Title: Liver proteome of juvenile Eurasian common shrews collected in summer [1-360 of 1080]

Liver was taken from juvenile Eurasian common shrews (Sorex araneus) caught in July. Shrews keep very high metabolic rates all year, and the liver is central to their energy balance. Proteins were identified by shotgun mass spectrometry against the shrew genome annotation. Many entries are predicted gene models without descriptive names.

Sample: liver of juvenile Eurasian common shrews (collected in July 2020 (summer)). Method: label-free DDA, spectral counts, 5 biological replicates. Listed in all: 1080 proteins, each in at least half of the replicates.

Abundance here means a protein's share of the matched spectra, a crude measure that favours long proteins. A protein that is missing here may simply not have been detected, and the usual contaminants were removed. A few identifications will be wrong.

XP_004604280.1: 3.9%; XP_004618299.1: 3.7%; carbamoyl-phosphate synthase [ammonia], mitochondrial (XP_004601385.2): 2.7%; ATP synthase subunit beta, mitochondrial (XP_004601674.1): 1.2%; albumin (XP_004617930.2): 1.2%; endoplasmic reticulum chaperone BiP (XP_054988152.1): 1.1%; apolipoprotein A-I (XP_004605120.1): 1.1%; ATP synthase subunit alpha, mitochondrial (XP_004606154.1): 0.94%; ferritin light chain (XP_004619876.1): 0.83%; betaine--homocysteine S-methyltransferase 1 (XP_054979683.1): 0.76%; argininosuccinate synthase (XP_054994773.1): 0.76%; glutamate dehydrogenase 1, mitochondrial (XP_054975194.1): 0.68%; XP_004618106.1: 0.67%; catalase (XP_004607947.1): 0.66%; glyceraldehyde-3-phosphate dehydrogenase (XP_004610510.1): 0.65%; arginase-1 (XP_004609095.1): 0.65%; glutathione S-transferase A2 (XP_004605915.1): 0.65%; XP_004601301.1: 0.64%; heat shock cognate 71 kDa protein (XP_004604817.1): 0.63%; alpha-enolase (XP_004607114.1): 0.56%; argininosuccinate lyase (XP_054991653.1): 0.53%; fructose-1,6-bisphosphatase 1 (XP_004602362.1): 0.51%.
stress-70 protein, mitochondrial (XP_054997469.1): 0.47%; XP_004619363.1: 0.47%; XP_004603876.2: 0.46%; protein disulfide-isomerase A3 (XP_004609672.2): 0.46%; calreticulin (XP_004616666.2): 0.45%; XP_004607050.2: 0.44%; 60S ribosomal protein L5 (XP_054994214.1): 0.43%; endoplasmin (XP_054973928.1): 0.43%; XP_004605961.1: 0.43%; fumarylacetoacetase (XP_004617673.1): 0.41%; XP_004611559.1: 0.4%; pyruvate carboxylase, mitochondrial (XP_054997585.1): 0.39%; XP_012791641.1: 0.39%; ATP synthase subunit d, mitochondrial (XP_004615724.1): 0.39%; XP_054997835.1: 0.38%; XP_004600328.1: 0.37%; glutathione S-transferase Mu 2-like (XP_004620121.1): 0.36%; alpha-aminoadipic semialdehyde dehydrogenase (XP_004609877.3): 0.36%; carbonic anhydrase 3 (XP_004602419.1): 0.36%; lamin-B1 isoform X2 (XP_004609879.1): 0.36%; XP_004605358.2: 0.36%; apolipoprotein A-IV (XP_004605119.1): 0.36%.
XP_004605885.1: 0.36%; 2-iminobutanoate/2-iminopropanoate deaminase (XP_004619944.1): 0.36%; 14-3-3 protein epsilon isoform X1 (XP_004605045.1): 0.35%; 4-hydroxyphenylpyruvate dioxygenase (XP_004611096.2): 0.34%; sterol carrier protein 2 (XP_054996030.1): 0.34%; calumenin isoform X1 (XP_004608337.1): 0.34%; XP_004605359.1: 0.34%; cytochrome b5 (XP_004604294.1): 0.33%; protein disulfide-isomerase (XP_054987010.1): 0.33%; methanethiol oxidase (XP_004618148.2): 0.33%; ornithine transcarbamylase, mitochondrial (XP_004612975.1): 0.33%; malate dehydrogenase, mitochondrial (XP_054993131.1): 0.33%; dihydrolipoyllysine-residue succinyltransferase component of 2-oxoglutarate dehydrogenase complex, mitochondrial (XP_054986440.1): 0.33%; complement C3-like (XP_054982328.1): 0.32%; alpha-1-antitrypsin (XP_054987781.1): 0.32%; XP_054986557.1: 0.29%; cytochrome c oxidase subunit 4 isoform 1, mitochondrial (XP_055001755.1): 0.28%; annexin A5 (XP_055000561.1): 0.28%; aldehyde dehydrogenase 1A1 (XP_004613012.1): 0.27%; XP_054988789.1: 0.27%; XP_004612992.1: 0.27%; XP_004608468.2: 0.27%.
XP_055001774.1: 0.27%; XP_004611358.1: 0.27%; XP_054993220.1: 0.26%; XP_004606954.1: 0.26%; XP_004613624.1: 0.26%; cytochrome c oxidase subunit 5A, mitochondrial (XP_054989609.1): 0.26%; thioredoxin-dependent peroxide reductase, mitochondrial (XP_004611946.2): 0.26%; fumarate hydratase, mitochondrial (XP_004619073.1): 0.26%; adenosylhomocysteinase (XP_004612614.1): 0.26%; cytosol aminopeptidase (XP_054996580.1): 0.25%; hydroxyacyl-coenzyme A dehydrogenase, mitochondrial (XP_054998060.1): 0.25%; cytochrome b-c1 complex subunit 7 (XP_004619947.1): 0.25%; inorganic pyrophosphatase isoform X1 (XP_054989076.1): 0.25%; electron transfer flavoprotein subunit alpha, mitochondrial (XP_004611814.2): 0.24%; very long-chain specific acyl-CoA dehydrogenase, mitochondrial (XP_054989574.1): 0.24%; XP_054977055.1: 0.23%; XP_054977905.1: 0.23%; bifunctional 3'-phosphoadenosine 5'-phosphosulfate synthase 2 (XP_054974678.1): 0.23%; triosephosphate isomerase (XP_054997618.1): 0.23%; cathepsin D (XP_054998182.1): 0.22%; aspartate aminotransferase, cytoplasmic (XP_004616420.1): 0.22%; electron transfer flavoprotein subunit beta (XP_004619937.1): 0.22%.
XP_004605906.1: 0.21%; 60S ribosomal protein L6 (XP_004611117.1): 0.21%; XP_004604194.1: 0.21%; XP_055003569.1: 0.21%; fibrinogen gamma chain isoform X2 (XP_004606226.2): 0.21%; XP_004609920.1: 0.21%; XP_054984766.1: 0.21%; XP_054983581.1: 0.21%; S-adenosylmethionine synthase (XP_004607487.2): 0.21%; protein disulfide-isomerase A4 (XP_054991300.1): 0.21%; XP_054974942.1: 0.21%; acyl-CoA-binding protein (XP_004608214.1): 0.21%; aldehyde dehydrogenase X, mitochondrial (XP_054992093.1): 0.2%; XP_004609512.2: 0.2%; proteasome activator complex subunit 1 (XP_004609507.1): 0.2%; uricase (XP_054995415.1): 0.2%; XP_054976042.1: 0.2%; glutathione S-transferase P (XP_004618621.2): 0.2%; protein disulfide-isomerase A6 (XP_054978369.1): 0.2%; XP_054983228.1: 0.19%; enoyl-CoA hydratase, mitochondrial (XP_004617853.2): 0.19%; XP_054974255.1: 0.19%.
40S ribosomal protein S3a (XP_004606239.1): 0.19%; polymeric immunoglobulin receptor (XP_055000539.1): 0.19%; vimentin (XP_004605401.1): 0.18%; XP_004604569.2: 0.18%; XP_054989004.1: 0.18%; 60S ribosomal protein L4 (XP_004619686.1): 0.18%; XP_004616663.1: 0.18%; XP_054977300.1: 0.18%; XP_054978995.1: 0.18%; delta-1-pyrroline-5-carboxylate dehydrogenase, mitochondrial (XP_004603727.2): 0.18%; liver carboxylesterase 1 (XP_055001485.1): 0.18%; XP_054976347.1: 0.17%; elongation factor 1-beta (XP_054976501.1): 0.17%; malate dehydrogenase, cytoplasmic (XP_004609244.1): 0.17%; XP_004614336.1: 0.17%; XP_004610598.1: 0.17%; trifunctional enzyme subunit alpha, mitochondrial (XP_004618969.1): 0.17%; acid ceramidase isoform X1 (XP_004610392.1): 0.16%; XP_004600818.1: 0.16%; XP_012790365.2: 0.16%; lamin-B2 (XP_004615011.2): 0.16%; peroxisomal multifunctional enzyme type 2 (XP_004609862.2): 0.16%.
isocitrate dehydrogenase (XP_004617643.2): 0.16%; XP_012791550.2: 0.16%; XP_004614069.2: 0.16%; complement component 1 Q subcomponent-binding protein, mitochondrial (XP_004605001.2): 0.16%; cofilin-1 isoform X1 (XP_004618483.1): 0.16%; peptidyl-prolyl cis-trans isomerase A (XP_054989035.1): 0.16%; asialoglycoprotein receptor 1 (XP_004605266.1): 0.16%; spectrin beta chain, non-erythrocytic 1 (XP_054975686.1): 0.16%; cystathionine gamma-lyase (XP_054994670.1): 0.16%; myosin light polypeptide 6 isoform X1 (XP_054980979.1): 0.16%; sulfotransferase 1E1 (XP_054996212.1): 0.16%; tropomyosin alpha-1 chain isoform X16 (XP_004616751.1): 0.16%; XP_054984145.1: 0.15%; tetratricopeptide repeat protein 36 (XP_004604782.2): 0.15%; eukaryotic translation initiation factor 5A-1 (XP_004604939.1): 0.15%; 60S ribosomal protein L12 (XP_004613554.1): 0.15%; membrane-associated progesterone receptor component 1 (XP_004614520.2): 0.15%; glucosidase 2 subunit beta (XP_054985368.1): 0.15%; XP_004608743.1: 0.15%; NADP-dependent malic enzyme (XP_054992638.1): 0.15%; XP_004615716.1: 0.15%; XP_004606303.2: 0.15%.
10 kDa heat shock protein, mitochondrial (XP_004606423.2): 0.15%; adenosine kinase isoform X1 (XP_054989286.1): 0.15%; lysosomal acid lipase/cholesteryl ester hydrolase (XP_012787942.1): 0.15%; aldehyde dehydrogenase, mitochondrial (XP_055003262.1): 0.14%; 2-Hydroxyacid oxidase 1 (XP_004610991.1): 0.14%; enoyl-CoA delta isomerase 1, mitochondrial (XP_004604455.1): 0.14%; UTP--glucose-1-phosphate uridylyltransferase isoform X1 (XP_054975995.1): 0.14%; XP_004618686.1: 0.14%; XP_004604944.1: 0.14%; XP_054974456.1: 0.14%; XP_004602105.1: 0.14%; alcohol dehydrogenase E chain (XP_054998317.1): 0.14%; alpha-aminoadipic semialdehyde synthase, mitochondrial (XP_004602117.3): 0.14%; peroxiredoxin-6 (XP_054975812.1): 0.14%; protein mono-ADP-ribosyltransferase PARP3 (XP_054991926.1): 0.14%; formimidoyltransferase-cyclodeaminase (XP_004602370.2): 0.14%; XP_004611584.2: 0.14%; NADH dehydrogenase [ubiquinone] 1 beta subcomplex subunit 10 (XP_004604245.1): 0.13%; homogentisate 1,2-dioxygenase (XP_004606749.1): 0.13%; XP_004614318.2: 0.13%; XP_054983527.1: 0.13%; fibrinogen beta chain (XP_055000643.1): 0.13%.
pterin-4-alpha-carbinolamine dehydratase (XP_054986784.1): 0.13%; apolipoprotein A-IV-like (XP_054988659.1): 0.13%; XP_004606270.2: 0.13%; medium-chain specific acyl-CoA dehydrogenase, mitochondrial (XP_004603396.1): 0.13%; mitochondrial import inner membrane translocase subunit Tim13 (XP_004614868.1): 0.13%; ADP/ATP translocase 2 (XP_004614519.1): 0.13%; elongation factor 2 (XP_004619485.1): 0.13%; XP_004622274.2: 0.13%; XP_004605917.1: 0.13%; XP_004601675.1: 0.13%; XP_004622769.2: 0.13%; peroxiredoxin-2 (XP_004616660.1): 0.13%; acyl carrier protein, mitochondrial (XP_054991544.1): 0.13%; 40S ribosomal protein S18 (XP_004617727.1): 0.12%; dimethylglycine dehydrogenase, mitochondrial (XP_004613271.1): 0.12%, detected in 4 of 5; fatty acid-binding protein, liver (XP_004612100.1): 0.12%; XP_004604247.2: 0.12%; XP_004620668.1: 0.12%; 2-aminomuconic semialdehyde dehydrogenase (XP_004609072.1): 0.12%; XP_004601789.2: 0.12%; carbonic anhydrase 2 (XP_054984316.1): 0.12%; carcinoembryonic antigen-related cell adhesion molecule 1 (XP_055001434.1): 0.12%.
voltage-dependent anion-selective channel protein 2 (XP_054987912.1): 0.12%; XP_054974407.1: 0.12%; transketolase (XP_054992874.1): 0.12%; nucleobindin-1 (XP_055002167.1): 0.12%; succinate dehydrogenase [ubiquinone] iron-sulfur subunit, mitochondrial (XP_054996333.1): 0.12%; ATP synthase peripheral stalk subunit OSCP, mitochondrial (ATP5PO): 0.11%; XP_054987485.1: 0.11%; XP_054979221.1: 0.11%; XP_054985529.1: 0.11%; 40S ribosomal protein S3 (XP_004620745.1): 0.11%; XP_004605078.1: 0.11%; dolichyl-diphosphooligosaccharide--protein glycosyltransferase subunit 1 (XP_054992595.1): 0.11%; NADH dehydrogenase [ubiquinone] 1 beta subcomplex subunit 7 (XP_004616875.3): 0.11%; XP_054975728.1: 0.11%, detected in 4 of 5; histone H1.4 (XP_004621947.1): 0.11%; apolipoprotein A-IV-like (XP_054989019.1): 0.11%; dnaJ homolog subfamily B member 11 (XP_004603082.1): 0.11%; 60S ribosomal protein L11 (XP_004603488.1): 0.11%; XP_054982197.1: 0.11%; XP_054989269.1: 0.11%; aspartate aminotransferase, mitochondrial (XP_004600685.1): 0.11%; XP_054982937.1: 0.11%.
phenazine biosynthesis-like domain-containing protein (XP_004617160.1): 0.11%; dihydrolipoyl dehydrogenase, mitochondrial (XP_004602158.1): 0.11%; NADH dehydrogenase [ubiquinone] iron-sulfur protein 3, mitochondrial (XP_004619144.1): 0.11%; XP_004616528.2: 0.11%; ATP synthase F(0) complex subunit B1, mitochondrial (XP_004620154.1): 0.11%; cytochrome c oxidase subunit 5B, mitochondrial isoform X1 (XP_004609276.1): 0.11%; transcription factor BTF3 isoform X1 (XP_004608568.2): 0.11%; peroxiredoxin-5, mitochondrial (XP_054998443.1): 0.11%; 3-ketoacyl-CoA thiolase, mitochondrial (XP_004616186.1): 0.11%, detected in 4 of 5; ATP synthase subunit gamma, mitochondrial isoform X1 (XP_055003328.1): 0.11%; long-chain specific acyl-CoA dehydrogenase, mitochondrial (XP_054977817.1): 0.1%; UDP-glucose 6-dehydrogenase isoform X2 (XP_004608074.1): 0.1%; XP_004620273.1: 0.1%; NADH dehydrogenase [ubiquinone] 1 beta subcomplex subunit 8, mitochondrial (XP_004616411.1): 0.1%; XP_054979555.1: 0.1%; transitional endoplasmic reticulum ATPase isoform X1 (XP_004600271.1): 0.1%; urocanate hydratase (XP_004603850.1): 0.1%; XP_054990645.1: 0.1%; cytochrome b-c1 complex subunit 1, mitochondrial (XP_004615327.1): 0.1%, detected in 4 of 5; beta-ureidopropionase (XP_004607492.1): 0.1%; superoxide dismutase (XP_054993059.1): 0.1%; XP_054987105.1: 0.1%.
adenosine 5'-monophosphoramidase HINT1 (XP_004610535.1): 0.1%; UDP-glucuronosyltransferase 2B31-like (XP_054994722.1): 0.1%; phosphoglucomutase-1 (XP_054993593.1): 0.1%; glutathione S-transferase theta-1-like (XP_004607626.1): 0.1%; hydroxysteroid dehydrogenase-like protein 2 (XP_054979628.1): 0.1%; NADH dehydrogenase [ubiquinone] flavoprotein 2, mitochondrial (XP_004611854.1): 0.099%; sarcosine dehydrogenase, mitochondrial (XP_004613477.2): 0.099%, detected in 3 of 5; XP_004613077.2: 0.099%; putative protein-lysine deacylase ABHD14B (XP_004615253.2): 0.099%; cytochrome b-c1 complex subunit 2, mitochondrial (XP_004604163.1): 0.098%; XP_054983674.1: 0.098%; serine hydroxymethyltransferase, mitochondrial (XP_004601688.1): 0.098%; ornithine aminotransferase, mitochondrial (XP_054975488.1): 0.098%; XP_004618665.3: 0.097%; XP_054981989.1: 0.096%; ATP synthase subunit delta, mitochondrial (XP_004614854.1): 0.096%; XP_004618971.1: 0.096%; transaldolase (XP_054997785.1): 0.095%; transcription factor A, mitochondrial isoform X2 (XP_004607685.1): 0.095%; lysosome-associated membrane glycoprotein 1 (XP_054973897.1): 0.095%; D-dopachrome decarboxylase (XP_004607497.1): 0.095%; XP_004619304.3: 0.094%.
3-mercaptopyruvate sulfurtransferase (XP_054998193.1): 0.094%; XP_004606087.1: 0.093%; high mobility group nucleosome-binding domain-containing protein 5 (XP_054976411.1): 0.093%; glutathione S-transferase Mu 2-like (XP_054994931.1): 0.093%; XP_054991065.1: 0.093%; 60S ribosomal protein L27 (XP_004608876.1): 0.093%; XP_054983224.1: 0.093%; translocon-associated protein subunit delta (XP_004606567.1): 0.092%; XP_004605913.1: 0.091%; XP_004605789.2: 0.091%; sorbitol dehydrogenase isoform X1 (XP_004609855.1): 0.091%; L-serine dehydratase/L-threonine deaminase (XP_004611255.2): 0.091%; ras-related protein Rab-11B (XP_004614820.1): 0.09%; XP_054974364.1: 0.09%; histone H1.0 (XP_054997138.1): 0.09%; endoplasmic reticulum resident protein 29 (XP_012788809.2): 0.09%; superoxide dismutase (XP_054981002.1): 0.089%; prohibitin-2 (XP_054997911.1): 0.089%; cytochrome c oxidase subunit 6A1, mitochondrial (XP_004611135.1): 0.088%; 40S ribosomal protein S17 (XP_004617657.1): 0.088%; XP_054995077.1: 0.087%; CDGSH iron-sulfur domain-containing protein 1 (XP_004607579.1): 0.087%.
sodium/potassium-transporting ATPase subunit beta-1 (XP_054975887.1): 0.087%; delta(3,5)-Delta(2,4)-dienoyl-CoA isomerase, mitochondrial (XP_004617339.2): 0.087%; XP_054977546.1: 0.086%; serine/arginine-rich splicing factor 1 (XP_054986043.1): 0.086%; alpha-2-macroglobulin (XP_054974128.1): 0.086%, detected in 4 of 5; glutathione peroxidase 1 (XP_004615309.2): 0.086%; transmembrane emp24 domain-containing protein 9 (XP_054980231.1): 0.086%; XP_012789887.2: 0.086%; NADH-ubiquinone oxidoreductase 75 kDa subunit, mitochondrial (XP_004601359.2): 0.085%, detected in 4 of 5; putative hydroxypyruvate isomerase (XP_004614239.2): 0.084%; cytochrome c oxidase subunit 6B1 (XP_004600792.1): 0.084%; XP_004604893.1: 0.084%; XP_004607517.2: 0.083%; XP_004617161.1: 0.083%; BAG family molecular chaperone regulator 3 (XP_054974894.1): 0.083%; annexin A2 (XP_054974239.1): 0.082%; peroxisomal bifunctional enzyme (XP_004603094.2): 0.082%, detected in 3 of 5; XP_054990153.1: 0.082%; XP_004614285.1: 0.082%; 14-3-3 protein beta/alpha (XP_054995182.1): 0.081%; Transthyretin (TTR): 0.081%; XP_054982471.1: 0.081%.
alpha-1-acid glycoprotein-like isoform X1 (XP_054975562.1): 0.081%; XP_055001410.1: 0.081%; long-chain fatty acid transport protein 2 (XP_004611839.2): 0.081%, detected in 4 of 5; alpha-1-acid glycoprotein-like (XP_004621199.1): 0.08%; XP_004621744.1: 0.08%; XP_004616102.2: 0.079%; XP_054997721.1: 0.079%; 60S acidic ribosomal protein P0 (XP_004611131.1): 0.079%; 40S ribosomal protein S10 (XP_004617708.1): 0.079%; XP_004615794.1: 0.079%; transcription factor BTF3 homolog 4 isoform X1 (XP_004607184.1): 0.079%; macrophage migration inhibitory factor (XP_004607500.1): 0.079%; XP_004607528.2: 0.079%, detected in 3 of 5; apolipoprotein F-like (XP_054984212.1): 0.079%; XP_054989037.1: 0.078%; fetuin-B-like (XP_054980768.1): 0.078%; nuclear migration protein nudC (XP_004603539.1): 0.077%; XP_054995692.1: 0.077%; XP_054984153.1: 0.077%; UMP-CMP kinase (XP_004620571.1): 0.076%; aldehyde oxidase (XP_054976867.1): 0.076%; translationally-controlled tumor protein (XP_054977895.1): 0.076%.
peptidyl-prolyl cis-trans isomerase B (XP_004611760.2): 0.076%; XP_054989693.1: 0.076%; protein S100-A1 (XP_004619293.1): 0.075%; integrin beta-1 (XP_055003012.1): 0.075%; 2-amino-3-carboxymuconate-6-semialdehyde decarboxylase (XP_004616556.1): 0.075%; XP_004605496.1: 0.074%, detected in 4 of 5; XP_012790433.2: 0.074%; haptoglobin (XP_004600944.1): 0.074%, detected in 4 of 5; serine/threonine-protein phosphatase PP1-alpha catalytic subunit (XP_055000012.1): 0.074%; omega-amidase NIT2 (XP_054982632.1): 0.073%; ADP/ATP translocase 3 (XP_054979587.1): 0.073%; glycine N-methyltransferase (XP_004605860.2): 0.073%; XP_004601490.2: 0.073%; XP_004616762.1: 0.072%; XP_004611822.1: 0.072%; tropomyosin beta chain isoform X3 (XP_004600278.1): 0.072%; glycine cleavage system H protein, mitochondrial (XP_055001764.1): 0.072%; adenosine 5'-monophosphoramidase HINT2 (XP_004600287.2): 0.072%; XP_004609002.2: 0.071%; alpha-1-acid glycoprotein 1 (XP_004621196.2): 0.071%; 40S ribosomal protein S7 (XP_054978200.1): 0.071%; basigin isoform X1 (XP_054982430.1): 0.071%.
sterol 26-hydroxylase, mitochondrial (XP_054979160.1): 0.071%, detected in 4 of 5; 40S ribosomal protein S25 (XP_004604795.1): 0.07%; adrenodoxin (XP_004614196.2): 0.07%; succinate--CoA ligase (XP_004604627.1): 0.069%, detected in 4 of 5; hydroxyacid-oxoacid transhydrogenase, mitochondrial isoform X2 (XP_004602475.1): 0.069%; UV excision repair protein RAD23 homolog B (XP_004600342.1): 0.068%; XP_054982404.1: 0.068%; XP_004608346.1: 0.068%, detected in 4 of 5.

Urea cycle enzymes are prominent, including carbamoyl-phosphate synthase, argininosuccinate synthase, argininosuccinate lyase and arginase-1, alongside mitochondrial ATP synthase subunits, albumin and apolipoprotein A-I, as expected for hepatocyte-rich tissue. The two most abundant entries are unnamed predicted proteins.